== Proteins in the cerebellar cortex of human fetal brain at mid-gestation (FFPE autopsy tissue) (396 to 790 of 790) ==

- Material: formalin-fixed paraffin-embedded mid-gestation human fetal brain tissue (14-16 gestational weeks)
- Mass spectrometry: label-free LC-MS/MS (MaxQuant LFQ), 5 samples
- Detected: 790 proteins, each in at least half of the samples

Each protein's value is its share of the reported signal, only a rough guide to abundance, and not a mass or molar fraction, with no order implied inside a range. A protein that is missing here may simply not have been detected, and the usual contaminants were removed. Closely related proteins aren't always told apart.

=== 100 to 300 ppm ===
ACTC1/ACTA1; ACTR3; AHCY; ALDH9A1; ARF1/ARF3; ATP1A1; ATP5F1D; ATP6V1A; ATP6V1G2; BLVRA; CACNA2D1; CAPZB; CENPV; CLIC1; CLIP2; CLU; CNRIP1; COPG1; CTBP1; CYB5R3; DCC; DCTPP1; ECH1; EPB41L1; ERP44; EZR; FARSA; FGB; GART.
GFAP; GLOD4; GLUD1/GLUD2; GNAI1; GNAS; GOT2; GPC2; GSS; HINT1; HK1; HMGB2; HNRNPF; HUWE1; IDH2; IGHA1/IGHA2; IGKC; ILF3; KBTBD11; KIF5B; LGALS3BP; LSM2; LSM8; MACF1; MAP1LC3B/MAP1LC3B2; MAPRE1; MTCL3; MYG1; NEFL; NSF.
OXSR1; PARK7; PCSK1N; PGRMC2; PITHD1; PLEC; PPP2R5E; PPP3CA; PRKACB; PRR36; PSIP1; PSMA1; PSMA2; PSMA7/PSMA8; PSMB3; PSMB4; PSMC2; PTBP1; PTBP2; PTMS; RAB14; RAB5C; RBBP4; RPL7A; RPS11; RPS23; RPS24; RUFY3; SAFB.
SEPTIN6; SEPTIN7; SERPINH1; SF3B3; SNRPD2; SRSF9; SSRP1; SYNCRIP; TAGLN3; TBCB; VAPB; VARS1.

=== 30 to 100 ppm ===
A1BG; AARS1; AASDHPPT; ACAT2; ACTR1A; ADD2; AFDN; AGRN; AKR1C3/AKR1C1; ALDH2; AMPH; ANXA4; APOA4; ARPC2; ATIC; ATP2A2; ATP5F1C; ATP6V0A1; ATP6V1D; BRSK1; BZW2; CAMK2A; CAMK2B.
CBR1; CCAR2; CDC42; CKAP4; CMPK1; CNTN2; COL11A2; COL1A1; COL1A2; COL6A1; COL6A2; COPA; COPS8; CORO7; CPNE1; CPSF7; CRTAC1; CS; CSNK2A1/CSNK2A3; CTNNA2; CTNNB1; CTSD; DARS1.
DCTN3; DDB1; DDOST; DDX3X/DDX3Y; DDX5; DDX6; DHX15; DNAJB2; DR1; DTD1; EFTUD2; EIF2S1; EIF2S3B/EIF2S3; EIF3A; EIF3F; EIF4A3; EIF4B; EIF4H; EIF5; EPN1; ETFB; FABP3; FBL.
FDPS; FGA; FKBP1A; FLNB; FTH1; FUS; G3BP1; G3BP2; GARS1; GIT1; GLIPR2; GMPS; GNA11/GNA14; GNAI2; GNAZ; GNL1; GPHN; GRB2; GRHPR; HCFC1; HDGF; HDHD2; HNRNPAB.
HNRNPL; HP; HSD17B4; HSDL1; HSPA12A; HSPH1; HYOU1; IDH1; IGF2BP1; IGSF21; IGSF3; IGSF8; IMPDH2; IQGAP1; ISYNA1; ITIH1; ITIH2; KHDRBS1; KIF5C; KNG1; KRAS; LASP1; LMNA.
MAP1A; MAP1S; MAP7D1; MAT2A; MCM3; MCM7; MCRIP1; MECP2; MTHFD1; MYO5A; NAP1L1; NDRG4; NDUFS3; NECAB2; NEDD4L; NFASC; NHERF1; NIPSNAP1; NRCAM; NTM; NUMA1; OGA; OLA1.
OTUB1; P4HB; PA2G4; PAFAH1B1; PAK2; PCMT1; PDAP1; PDCD6IP; PDXK; PFDN2; PFDN6; PFKM; PFKP; PGM2L1; PKIA; POSTN; PPP1CC; PPP1R14B; PPP1R7; PRKDC; PRPH; PSAT1; PSMB2.
PSMC3; PSMC5; PSMC6; PSMD2; PSME3; PTPRZ1; QDPR; RAB18; RAB3A; RAB6B; RANBP1; RAP1GDS1; RCC1; RCC2; RDX; RFTN1; RNMT; RPL13A/RPL13AP3; RPL14; RPL29; RPL4; RPL9; RPLP2.
RPRD1B; RPS12; RPS21; RPS5; RTCB; RTN1; SAP18; SCARB2; SELENBP1; SEPTIN9; SERBP1; SERPINF1; SF1; SFXN1; SH3BGRL; SHPK; SLC25A6; SMARCA5; SMARCE1; SNAP25; SNAP91; SNCB; SND1.
SNRPA1; SNX12; SPTBN2; SRC; SRGAP2/SRGAP2B/SRGAP2C; SRSF11; SRSF12; STX1A; STX1B; SVIP; TARS1; TOP1; TOP2B; TP53BP1; TPM1; TRAPPC3; TRIM2; TRMT112; TTC9; TUBB6; TUFM; TXNDC17; UBE2K.
UFM1; UGDH; VAMP2; VCL; VGF; VPS35; VPS4A; VTN; XPNPEP1; XRCC5; YBX1; YKT6; YTHDF2; YWHAB.

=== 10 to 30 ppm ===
ACLY; AGAP3; AHNAK; AKAP12; ATP2B2; C19orf25; CAP1; CASK; CLVS2/CLVS1; CSPG4; CTTNBP2; EDF1; EFNB3; EHD2; EIF1AX/EIF1AY; EPB41L3; HADHB; HSPG2; KIF21A; LLGL1; LSM14B; MAP6; MARCKS; MYH9; MYO18A; NRBP1; NUDT11/NUDT10; PAXX; PGM1; PLG.
PLXNA1; PRMT5; RANBP3; RBM14; SART3; SLC25A12; SNRNP200; SNX27; SPIN1; SRI; SYN1; SYN3; SYNJ1; TCEAL3/TCEAL6/TCEAL5; TJP1; TLN1; TPP1; TSTD1; WDR77.

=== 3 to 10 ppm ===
CNP; TGFBI; TPPP.